# Homo sapiens SLC35D3, Solute carrier family 35 member D3 [Q5M8T2]

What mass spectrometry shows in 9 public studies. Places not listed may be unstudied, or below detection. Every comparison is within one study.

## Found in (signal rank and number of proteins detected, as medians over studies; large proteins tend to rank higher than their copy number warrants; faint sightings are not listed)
- substantia nigra  no. 2100 of 5000 (2 studies, 1800 to 2400)
- platelets  no. 1900 of 3500 (3 studies, 580 to 2600)
- pancreatic islets  no. 3900 of 6900 (1 study)
- peripheral blood mononuclear cells  no. 4400 of 6600 (1 study)
- Merkel cell carcinoma xenograft tumor (Homo sapiens with Mus musculus)  no. 7400 of 11000 (1 study)

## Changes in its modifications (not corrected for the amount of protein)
- Y311 phosphotyrosine (Q5M8T2): washed blood platelets from healthy adult volunteers | CRP-XL (10 µg/ml, 5 min) vs resting | 27× higher (n=5)